== Probable flavonol synthase 5 (FLS5) in Arabidopsis thaliana ==

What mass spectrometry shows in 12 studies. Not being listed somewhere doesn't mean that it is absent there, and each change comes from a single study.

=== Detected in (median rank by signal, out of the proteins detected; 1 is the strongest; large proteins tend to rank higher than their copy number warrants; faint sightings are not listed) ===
• root; no. 1100 of 5700 (6 studies, 520 to 3100)
• seedling; no. 2500 of 5800 (5 studies, 1100 to 2500)

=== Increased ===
• nitrogen starvation vs control with nitrogen, in Arabidopsis thaliana Col-0 plants: 2.9x (n=4)
• nitrogen starvation vs control with nitrogen, in atg5 knockout, in Arabidopsis thaliana plants: 2.1x (n=4)
• nitrogen starvation vs control with nitrogen, in atg7 knockout, in Arabidopsis thaliana plants: 2.7x (n=4)
• nitrogen starvation vs control with nitrogen, in atg8 nine-gene mutant, in Arabidopsis thaliana plants: 1.6x (n=4)